## Activated in Blocked Unfolded protein response (abu-13) in Caenorhabditis elegans [Q20936]

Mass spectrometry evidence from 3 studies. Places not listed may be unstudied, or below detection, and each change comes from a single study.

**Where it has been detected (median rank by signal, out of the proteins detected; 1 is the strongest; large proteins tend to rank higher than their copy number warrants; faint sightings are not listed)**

young adult; #1700 of 4900 (1 study)
larva; #2100 of 3300 (1 study)

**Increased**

whole daf-2(e1370) mutant Caenorhabditis elegans larvae; L3 larvae (exiting dauer) vs dauer larvae: quantified only in L3 larva (n=3)

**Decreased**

1-day-old adult Caenorhabditis elegans wild-type worms; cisplatin (300 ug/ml, 6 h) vs untreated: 6x (n=4)
1-day-old adult Caenorhabditis elegans sek-1 mutant worms; cisplatin (300 ug/ml, 6 h) vs untreated, in sek-1 mutants: 2x (n=4)